**Mgat5 (Alpha-1,6-mannosylglycoprotein 6-beta-N-acetylglucosaminyltransferase A) in Rattus norvegicus**

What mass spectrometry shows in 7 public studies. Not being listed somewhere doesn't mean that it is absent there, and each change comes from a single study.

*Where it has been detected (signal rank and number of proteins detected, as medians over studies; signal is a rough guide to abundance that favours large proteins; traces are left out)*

• glomerulus; no. 1900 of 6200 (1 study)
• neurointermediate lobe of pituitary; no. 2900 of 7400 (2 studies, 2500 to 3300)
• INS-1E cells; no. 3800 of 10000 (1 study)
• INS-1 832/13 cells; no. 2200 of 3200 (1 study)
• kidney tubules; no. 3600 of 5900 (1 study)

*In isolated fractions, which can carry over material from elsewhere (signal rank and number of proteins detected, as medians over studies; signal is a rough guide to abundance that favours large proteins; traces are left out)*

• INS-1E cells, nucleus; no. 2200 of 9300 (1 study)
• INS-1E cells, membranes; no. 2400 of 9300 (1 study)

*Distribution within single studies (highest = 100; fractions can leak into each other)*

• fractions of INS-1E cells: nucleus 100, membranes 82, whole 44, cytoplasm 7

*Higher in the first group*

• angiotumoroids of primary rat breast tumor cells co-cultured with adipose-derived microvascular fragments in low-attachment culture vs spheroids of rat adipose-derived microvascular fragments grown in low-attachment culture | angiotumoroid (tumor cells plus microvascular fragments) vs microvascular fragment spheroid | 3.1× (n=4)

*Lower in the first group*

• membrane-enriched fraction of rat L6 myoblast cell line differentiated into myotubes | 3 days of differentiation vs undifferentiated myoblasts | 1.6× (n=3)
• membrane-enriched fraction of rat L6 myoblast cell line differentiated into myotubes | 7-day myotubes vs undifferentiated myoblasts | 2× (n=3)

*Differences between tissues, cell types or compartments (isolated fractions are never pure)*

• Rattus norvegicus INS-1E cells | cytoplasm vs total lysate | 9.5× lower (n=3)
• Rattus norvegicus INS-1E cells | nucleus vs total lysate | 2.2× higher (n=3)
• Rattus norvegicus | tubules vs glomeruli, after ex vivo perifusion | 5.1× lower (n=3)